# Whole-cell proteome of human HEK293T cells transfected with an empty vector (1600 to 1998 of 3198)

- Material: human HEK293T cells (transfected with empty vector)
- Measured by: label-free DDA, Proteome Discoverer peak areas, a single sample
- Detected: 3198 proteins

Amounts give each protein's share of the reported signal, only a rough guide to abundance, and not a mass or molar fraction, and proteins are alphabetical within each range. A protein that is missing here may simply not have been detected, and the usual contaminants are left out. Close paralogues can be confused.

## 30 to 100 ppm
gene name	protein name
ACAA1	3-ketoacyl-CoA thiolase, peroxisomal
ACAD9	Complex I assembly factor ACAD9, mitochondrial
ACO1	Cytoplasmic aconitate hydratase
ACOT13	Acyl-coenzyme A thioesterase 13
ACSL4	Long-chain-fatty-acid--CoA ligase 4
ADK	Adenosine kinase
ADNP	Activity-dependent neuroprotector homeobox protein
AFDN	Afadin
AHCYL1	S-adenosylhomocysteine hydrolase-like protein 1
AK6	Adenylate kinase isoenzyme 6
AKR7A2	Aflatoxin B1 aldehyde reductase member 2
ALDH6A1	Methylmalonate-semialdehyde/malonate-semialdehyde dehydrogenase [acylating], mitochondrial
AMPD2	AMP deaminase 2
ANP32CP	Putative uncharacterized protein ANP32CP
AP3D1	AP-3 complex subunit delta-1
APPL1	DCC-interacting protein 13-alpha
ARFGAP1	ADP-ribosylation factor GTPase-activating protein 1
ARIH2	E3 ubiquitin-protein ligase ARIH2
ARL6IP1	ADP-ribosylation factor-like protein 6-interacting protein 1
ARPC4	Actin-related protein 2/3 complex subunit 4
ARPIN	Arpin
ASPSCR1	Tether containing UBX domain for GLUT4
ATG3	Ubiquitin-like-conjugating enzyme ATG3
ATOX1	Copper transport protein ATOX1
ATP6V1H	V-type proton ATPase subunit H
ATXN10	Ataxin-10
BAIAP2L1	BAR/IMD domain-containing adapter protein 2-like 1
BCAT1	Branched-chain-amino-acid aminotransferase, cytosolic
BCL2L13	Bcl-2-like protein 13
BDH2	Dehydrogenase/reductase SDR family member 6
BRD3	Bromodomain-containing protein 3
C1orf52	UPF0690 protein C1orf52
C8orf33	UPF0488 protein C8orf33
C9orf78	Splicing factor C9orf78
CALD1	Caldesmon
CAMK2G	Calcium/calmodulin-dependent protein kinase type II subunit gamma
CASC3	Protein CASC3
CBFB	Core-binding factor subunit beta
CCDC6	Coiled-coil domain-containing protein 6
CDC42	Cell division control protein 42 homolog
CDK11A	Cyclin-dependent kinase 11A
CDK2AP1	Cyclin-dependent kinase 2-associated protein 1
CETN2	Centrin-2
CHP1	Calcineurin B homologous protein 1
CLGN	Calmegin
CLPX	ATP-dependent clpX-like chaperone, mitochondrial
CNP	2',3'-cyclic-nucleotide 3'-phosphodiesterase
COMMD8	COMM domain-containing protein 8
COPG2	Coatomer subunit gamma-2
CRABP2	Cellular retinoic acid-binding protein 2
CSRP2	Cysteine and glycine-rich protein 2
CSTF1	Cleavage stimulation factor subunit 1
CSTF3	Cleavage stimulation factor subunit 3
CTBP1	C-terminal-binding protein 1
CTBP2	C-terminal-binding protein 2
CTH	Cystathionine gamma-lyase
CTNNB1	Catenin beta-1
CTNNBL1	Beta-catenin-like protein 1
CUL3	Cullin-3
CUTC	Copper homeostasis protein cutC homolog
CYFIP1	Cytoplasmic FMR1-interacting protein 1
CZIB	CXXC motif containing zinc binding protein
DCP1A	mRNA-decapping enzyme 1A
DCTN4	Dynactin subunit 4
DCXR	L-xylulose reductase
DDI2	Protein DDI1 homolog 2
DDX27	Probable ATP-dependent RNA helicase DDX27
DDX47	Probable ATP-dependent RNA helicase DDX47
DHFR	Dihydrofolate reductase
DHRS7	Dehydrogenase/reductase SDR family member 7
DHX8	ATP-dependent RNA helicase DHX8
DNAH14	Dynein axonemal heavy chain 14
DNAJC2	DnaJ homolog subfamily C member 2
DNAJC3	DnaJ homolog subfamily C member 3
DOHH	Deoxyhypusine hydroxylase
DPH5	Diphthine methyl ester synthase
DRAP1	Dr1-associated corepressor
DUSP3	Dual specificity protein phosphatase 3
ECSIT	Evolutionarily conserved signaling intermediate in Toll pathway, mitochondrial
EEF1E1	Eukaryotic translation elongation factor 1 epsilon-1
EIF2AK2	Interferon-induced, double-stranded RNA-activated protein kinase
EIF2B1	Translation initiation factor eIF2B subunit alpha
EIF2B2	Translation initiation factor eIF2B subunit beta
EIF4EBP1	Eukaryotic translation initiation factor 4E-binding protein 1
EMC1	ER membrane protein complex subunit 1
EPB41	Protein 4.1
EPB41L3	Band 4.1-like protein 3
EPS15L1	Epidermal growth factor receptor substrate 15-like 1
ESF1	ESF1 homolog
ESYT1	Extended synaptotagmin-1
EXOSC1	Exosome complex component CSL4
EXOSC4	Exosome complex component RRP41
EXOSC9	Exosome complex component RRP45
FADD	FAS-associated death domain protein
FAF1	FAS-associated factor 1
FAF2	FAS-associated factor 2
FAM162A	Protein FAM162A
FAM98A	Protein FAM98A
FDXR	NADPH:adrenodoxin oxidoreductase, mitochondrial
FECH	Ferrochelatase, mitochondrial
FKBP5	Peptidyl-prolyl cis-trans isomerase FKBP5
GAA	Lysosomal alpha-glucosidase
GAMT	Guanidinoacetate N-methyltransferase
GGCT	Gamma-glutamylcyclotransferase
GINS4	DNA replication complex GINS protein SLD5
GMDS	GDP-mannose 4,6 dehydratase
GNAS	Guanine nucleotide-binding protein G(s) subunit alpha isoforms XLas
GNPDA1	Glucosamine-6-phosphate deaminase 1
GPKOW	G-patch domain and KOW motifs-containing protein
GTF3C5	General transcription factor 3C polypeptide 5
GYS1	Glycogen [starch] synthase, muscle
H1-0	Histone H1.0
HGS	Hepatocyte growth factor-regulated tyrosine kinase substrate
HIBADH	3-hydroxyisobutyrate dehydrogenase, mitochondrial
HK2	Hexokinase-2
HSPBP1	Hsp70-binding protein 1
IMPDH1	Inosine-5'-monophosphate dehydrogenase 1
INTS1	Integrator complex subunit 1
INTS3	Integrator complex subunit 3
IPO4	Importin-4
ISOC1	Isochorismatase domain-containing protein 1
KIF2A	Kinesin-like protein KIF2A
KLC2	Kinesin light chain 2
KPNA1	Importin subunit alpha-5
KRR1	KRR1 small subunit processome component homolog
LAGE3	EKC/KEOPS complex subunit LAGE3
LAMP1	Lysosome-associated membrane glycoprotein 1
LAMTOR3	Ragulator complex protein LAMTOR3
LARS2	Leucine--tRNA ligase, mitochondrial
LASP1	LIM and SH3 domain protein 1
LIMD1	LIM domain-containing protein 1
LIN7A	Protein lin-7 homolog A
LRRC40	Leucine-rich repeat-containing protein 40
LRWD1	Leucine-rich repeat and WD repeat-containing protein 1
MAK16	Protein MAK16 homolog
MAP1B	Microtubule-associated protein 1B
MAPK3	Mitogen-activated protein kinase 3
MAZ	Myc-associated zinc finger protein
MBD3	Methyl-CpG-binding domain protein 3
MCCC2	Methylcrotonoyl-CoA carboxylase beta chain, mitochondrial
MIA3	Transport and Golgi organization protein 1 homolog
MLEC	Malectin
MMAB	Corrinoid adenosyltransferase MMAB
MMGT1	ER membrane protein complex subunit 5
MRPL2	Large ribosomal subunit protein uL2m
MRPL28	Large ribosomal subunit protein bL28m
MRPL41	Large ribosomal subunit protein mL41
MRPS11	Small ribosomal subunit protein uS11m
MRPS23	Small ribosomal subunit protein mS23
MRPS26	Small ribosomal subunit protein mS26
MRPS28	Small ribosomal subunit protein bS1m
MRPS34	Small ribosomal subunit protein mS34
MRPS7	Small ribosomal subunit protein uS7m
MRRF	Ribosome-recycling factor, mitochondrial
MSH2	DNA mismatch repair protein Msh2
MSH6	DNA mismatch repair protein Msh6
MSI1	RNA-binding protein Musashi homolog 1
MSI2	RNA-binding protein Musashi homolog 2
MTREX	Exosome RNA helicase MTR4
MZT2B	Mitotic-spindle organizing protein 2B
NCAPG	Condensin complex subunit 3
NCAPH2	Condensin-2 complex subunit H2
NCSTN	Nicastrin
NDEL1	Nuclear distribution protein nudE-like 1
NDRG3	Protein NDRG3
NDUFA10	NADH dehydrogenase [ubiquinone] 1 alpha subcomplex subunit 10, mitochondrial
NDUFA13	NADH dehydrogenase [ubiquinone] 1 alpha subcomplex subunit 13
NDUFA6	NADH dehydrogenase [ubiquinone] 1 alpha subcomplex subunit 6
NDUFAF4	NADH dehydrogenase [ubiquinone] 1 alpha subcomplex assembly factor 4
NDUFB4	NADH dehydrogenase [ubiquinone] 1 beta subcomplex subunit 4
NDUFB8	NADH dehydrogenase [ubiquinone] 1 beta subcomplex subunit 8, mitochondrial
NDUFS3	NADH dehydrogenase [ubiquinone] iron-sulfur protein 3, mitochondrial
NECAP2	Adaptin ear-binding coat-associated protein 2
NHLRC2	NHL repeat-containing protein 2
NIPSNAP2	Protein NipSnap homolog 2
NLE1	Notchless protein homolog 1
NOC2L	Nucleolar complex protein 2 homolog
NRBP1	Nuclear receptor-binding protein
NSDHL	Sterol-4-alpha-carboxylate 3-dehydrogenase, decarboxylating
NT5DC1	5'-nucleotidase domain-containing protein 1
NUCB2	Nucleobindin-2
NUDT4	Diphosphoinositol polyphosphate phosphohydrolase 2
NUDT9	ADP-ribose pyrophosphatase, mitochondrial
NUP107	Nuclear pore complex protein Nup107
NUP153	Nuclear pore complex protein Nup153
NUP155	Nuclear pore complex protein Nup155
NUP54	Nucleoporin p54
NVL	Nuclear valosin-containing protein-like
OGA	Protein O-GlcNAcase
OGFR	Opioid growth factor receptor
OSTF1	Osteoclast-stimulating factor 1
OXCT1	Succinyl-CoA:3-ketoacid coenzyme A transferase 1, mitochondrial
OXSR1	Serine/threonine-protein kinase OSR1
PAPSS1	Bifunctional 3'-phosphoadenosine 5'-phosphosulfate synthase 1
PBDC1	Protein PBDC1
PCK2	Phosphoenolpyruvate carboxykinase [GTP], mitochondrial
PDCD11	Protein RRP5 homolog
PDHX	Pyruvate dehydrogenase protein X component, mitochondrial
PDLIM5	PDZ and LIM domain protein 5
PFDN4	Prefoldin subunit 4
PFKM	ATP-dependent 6-phosphofructokinase, muscle type
PHF5A	PHD finger-like domain-containing protein 5A
PICALM	Phosphatidylinositol-binding clathrin assembly protein
PLEC	Plectin
PMPCB	Mitochondrial-processing peptidase subunit beta
PNPO	Pyridoxine-5'-phosphate oxidase
POGLUT3	Protein O-glucosyltransferase 3
POLD3	DNA polymerase delta subunit 3
POLR1A	DNA-directed RNA polymerase I subunit RPA1
POLR2C	DNA-directed RNA polymerase II subunit RPB3
PPHLN1	Periphilin-1
PPID	Peptidyl-prolyl cis-trans isomerase D
PPM1A	Protein phosphatase 1A
PPM1B	Protein phosphatase 1B
PPME1	Protein phosphatase methylesterase 1
PPP3R1	Calcineurin subunit B type 1
PRCC	Proline-rich protein PRCC
PRPF31	U4/U6 small nuclear ribonucleoprotein Prp31
PRPSAP1	Phosphoribosyl pyrophosphate synthase-associated protein 1
PSMD9	26S proteasome non-ATPase regulatory subunit 9
PSME1	Proteasome activator complex subunit 1
PSME3IP1	PSME3-interacting protein
PTGES2	Prostaglandin E synthase 2
PTPN1	Tyrosine-protein phosphatase non-receptor type 1
PUS7	Pseudouridylate synthase 7 homolog
PYM1	Partner of Y14 and mago
QNG1	Queuosine 5'-phosphate N-glycosylase/hydrolase
QTRT1	Queuine tRNA-ribosyltransferase catalytic subunit 1
RAB21	Ras-related protein Rab-21
RABL6	Rab-like protein 6
RAD23A	UV excision repair protein RAD23 homolog A
RALB	Ras-related protein Ral-B
RBBP6	E3 ubiquitin-protein ligase RBBP6
RBM22	Pre-mRNA-splicing factor RBM22
RBM26	RNA-binding protein 26
RBM27	RNA-binding protein 27
RBM34	RNA-binding protein 34
RBM4B	RNA-binding protein 4B
RFC2	Replication factor C subunit 2
RFC3	Replication factor C subunit 3
RFC4	Replication factor C subunit 4
RFC5	Replication factor C subunit 5
RFX1	MHC class II regulatory factor RFX1
RING1	E3 ubiquitin-protein ligase RING1
RNASEH2C	Ribonuclease H2 subunit C
RPAP3	RNA polymerase II-associated protein 3
RPIA	Ribose-5-phosphate isomerase
RPRD1B	Regulation of nuclear pre-mRNA domain-containing protein 1B
RRP1	Ribosomal RNA processing protein 1 homolog A
SAMM50	Sorting and assembly machinery component 50 homolog
SAR1A	Small COPII coat GTPase SAR1A
SCAF8	SR-related and CTD-associated factor 8
SCAMP3	Secretory carrier-associated membrane protein 3
SCLY	Selenocysteine lyase
SCRN1	Secernin-1
SEC63	Translocation protein SEC63 homolog
SELENOF	Selenoprotein F
SETD3	Actin-histidine N-methyltransferase
SKIC8	Superkiller complex protein 8
SLC4A1AP	Kanadaptin
SMARCA4	SWI/SNF-related matrix-associated actin-dependent regulator of chromatin subfamily A member 4
SMARCC2	SWI/SNF complex subunit SMARCC2
SMARCE1	SWI/SNF-related matrix-associated actin-dependent regulator of chromatin subfamily E member 1
SMNDC1	Survival of motor neuron-related-splicing factor 30
SPR	Sepiapterin reductase
SREK1	Splicing regulatory glutamine/lysine-rich protein 1
SRRM1	Serine/arginine repetitive matrix protein 1
STAT1	Signal transducer and activator of transcription 1-alpha/beta
STK39	STE20/SPS1-related proline-alanine-rich protein kinase
STX7	Syntaxin-7
SUMF2	Inactive C-alpha-formylglycine-generating enzyme 2
SUPV3L1	ATP-dependent RNA helicase SUPV3L1, mitochondrial
TAB1	TGF-beta-activated kinase 1 and MAP3K7-binding protein 1
TAF4	Transcription initiation factor TFIID subunit 4
TBL2	Transducin beta-like protein 2
THOC5	THO complex subunit 5
THUMPD1	THUMP domain-containing protein 1
THYN1	Thymocyte nuclear protein 1
TIGAR	Fructose-2,6-bisphosphatase TIGAR
TLE4	Transducin-like enhancer protein 4
TMA16	Translation machinery-associated protein 16
TP53BP1	TP53-binding protein 1
TPRKB	EKC/KEOPS complex subunit TPRKB
TRIM33	E3 ubiquitin-protein ligase TRIM33
TRIP6	Thyroid receptor-interacting protein 6
TRMT10C	tRNA methyltransferase 10 homolog C
TTC9C	Tetratricopeptide repeat protein 9C
UAP1	UDP-N-acetylhexosamine pyrophosphorylase
UBE2K	Ubiquitin-conjugating enzyme E2 K
UBE2S	Ubiquitin-conjugating enzyme E2 S
UBE2T	Ubiquitin-conjugating enzyme E2 T
UCK2	Uridine-cytidine kinase 2
USP13	Ubiquitin carboxyl-terminal hydrolase 13
USP39	Ubiquitin carboxyl-terminal hydrolase 39
VPS26A	Vacuolar protein sorting-associated protein 26A
VPS35	Vacuolar protein sorting-associated protein 35
VPS4B	Vacuolar protein sorting-associated protein 4B
WDR18	WD repeat-containing protein 18
WDR43	WD repeat-containing protein 43
WDR44	WD repeat-containing protein 44
WDR5	WD repeat-containing protein 5
WTAP	Pre-mRNA-splicing regulator WTAP
YRDC	Threonylcarbamoyl-AMP synthase
ZC3H4	Zinc finger CCCH domain-containing protein 4
ZC3HAV1L	Zinc finger CCCH-type antiviral protein 1-like
ZFR	Zinc finger RNA-binding protein
ZNF280C	Zinc finger protein 280C
ZNF622	Cytoplasmic 60S subunit biogenesis factor ZNF622

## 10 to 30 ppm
gene	protein name
AAAS	Aladin
AAMDC	Mth938 domain-containing protein
AAMP	Angio-associated migratory cell protein
ACADSB	Short/branched chain specific acyl-CoA dehydrogenase, mitochondrial
ADRM1	Proteasomal ubiquitin receptor ADRM1
AGL	Glycogen debranching enzyme
ALDH5A1	Succinate-semialdehyde dehydrogenase, mitochondrial
ANXA4	Annexin A4
AP2A2	AP-2 complex subunit alpha-2
AP2M1	AP-2 complex subunit mu
AP3S1	AP-3 complex subunit sigma-1
ARFGAP2	ADP-ribosylation factor GTPase-activating protein 2
ARID1A	AT-rich interactive domain-containing protein 1A
ASB7	Ankyrin repeat and SOCS box protein 7
ATP5ME	ATP synthase F(0) complex subunit e, mitochondrial
ATP6V1F	V-type proton ATPase subunit F
BAG3	BAG family molecular chaperone regulator 3
BRCC3	Lys-63-specific deubiquitinase BRCC36
C1orf122	Uncharacterized protein C1orf122
CAPN1	Calpain-1 catalytic subunit
CCDC12	Coiled-coil domain-containing protein 12
CHMP3	Charged multivesicular body protein 3
CIAO1	Probable cytosolic iron-sulfur protein assembly protein CIAO1
COPS7A	COP9 signalosome complex subunit 7a
CPSF1	Cleavage and polyadenylation specificity factor subunit 1
DDX20	Probable ATP-dependent RNA helicase DDX20
DDX23	Probable ATP-dependent RNA helicase DDX23
DUS3L	tRNA-dihydrouridine(47) synthase [NAD(P)(+)]-like
DYNC1I2	Cytoplasmic dynein 1 intermediate chain 2
EHD4	EH domain-containing protein 4
EIF1	Eukaryotic translation initiation factor 1
EIF1B	Eukaryotic translation initiation factor 1b
EXOSC2	Exosome complex component RRP4
FAM120A	Constitutive coactivator of PPAR-gamma-like protein 1
GALM	Galactose mutarotase
GLS	Glutaminase kidney isoform, mitochondrial
GNS	N-acetylglucosamine-6-sulfatase
GORASP2	Golgi reassembly-stacking protein 2
GTF2F1	General transcription factor IIF subunit 1
HBS1L	HBS1-like protein
HDDC3	Guanosine-3',5'-bis(diphosphate) 3'-pyrophosphohydrolase MESH1
HSBP1	Heat shock factor-binding protein 1
IDE	Insulin-degrading enzyme
IPO9	Importin-9
IRAK1	Interleukin-1 receptor-associated kinase 1
KPNA6	Importin subunit alpha-7
LACTB2	Endoribonuclease LACTB2
LAMP2	Lysosome-associated membrane glycoprotein 2
LARP4	La-related protein 4
LIG1	DNA ligase 1
LTV1	Protein LTV1 homolog
MORF4L1	Mortality factor 4-like protein 1
MRM3	rRNA methyltransferase 3, mitochondrial
MRPL51	Large ribosomal subunit protein mL51
MRPL9	Large ribosomal subunit protein bL9m
MRPS27	Small ribosomal subunit protein mS27
MVD	Diphosphomevalonate decarboxylase
NAE1	NEDD8-activating enzyme E1 regulatory subunit
NDUFA7	NADH dehydrogenase [ubiquinone] 1 alpha subcomplex subunit 7
NDUFA9	NADH dehydrogenase [ubiquinone] 1 alpha subcomplex subunit 9, mitochondrial
NEK9	Serine/threonine-protein kinase Nek9
NOL6	Nucleolar protein 6
NOP14	Nucleolar protein 14
NOP16	Nucleolar protein 16
NXF1	Nuclear RNA export factor 1
ORC4	Origin recognition complex subunit 4
OTUD6B	Deubiquitinase OTUD6B
PDCD6	Programmed cell death protein 6
PGM2	Phosphopentomutase
POLR1E	DNA-directed RNA polymerase I subunit RPA49
PPP1R10	Serine/threonine-protein phosphatase 1 regulatory subunit 10
QRICH1	Transcriptional regulator QRICH1
RALA	Ras-related protein Ral-A
RBM10	RNA-binding protein 10
RBM42	RNA-binding protein 42
RFC1	Replication factor C subunit 1
RMDN1	Regulator of microtubule dynamics protein 1
SART1	U4/U6.U5 tri-snRNP-associated protein 1
SERPINB6	Serpin B6
SH3GLB1	Endophilin-B1
SMARCA2	SWI/SNF-related matrix-associated actin-dependent regulator of chromatin subfamily A member 2
SSR1	Translocon-associated protein subunit alpha
TATDN3	Deoxyribonuclease TATDN3
THOC2	THO complex subunit 2
TRIR	Telomerase RNA component interacting RNase
TTC4	Tetratricopeptide repeat protein 4
U2SURP	U2 snRNP-associated SURP motif-containing protein
UBAP2	Ubiquitin-associated protein 2
UFD1	Ubiquitin recognition factor in ER-associated degradation protein 1
WDHD1	WD repeat and HMG-box DNA-binding protein 1
ZNF281	Zinc finger protein 281